== Staphylococcus aureus thyA – Thymidylate synthase ==

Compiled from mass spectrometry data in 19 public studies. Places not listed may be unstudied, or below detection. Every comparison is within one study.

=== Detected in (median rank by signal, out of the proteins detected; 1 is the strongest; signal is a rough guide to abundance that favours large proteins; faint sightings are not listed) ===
* cultured cells | rank 470 of 1400 (18 studies, middle half 410 to 580)

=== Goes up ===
* cells of Staphylococcus aureus USA300 LAC grown in TSB | 16 h vs 3 h of growth | 1.6-fold (n=4)
* Staphylococcus aureus JE2 (MRSA) cultures grown on agar | growth on bovine serum vs growth on BHI | 1.6-fold (n=5)

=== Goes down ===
* Staphylococcus aureus Newman cells recovered from titanium discs after 24 h | nanopillar surface NW-850-5 vs smooth titanium control surface | 1.5-fold (n=3)
* Staphylococcus aureus USA300 JE2 strains grown in Mueller-Hinton broth | monensin-resistant mutant 1 vs susceptible parent strain | 1.6-fold (n=2)
* Staphylococcus aureus USA300 JE2 strains grown in Mueller-Hinton broth | monensin-resistant mutant 2 vs susceptible parent strain | 1.7-fold (n=2)
* Staphylococcus aureus USA300 JE2 strains grown in Mueller-Hinton broth | monensin-resistant mutant 4 vs susceptible parent strain | 1.8-fold (n=2)
* Staphylococcus aureus JE2 (MRSA) cultures grown on agar | growth in milk vs growth on bovine serum | 1.6-fold (n=5)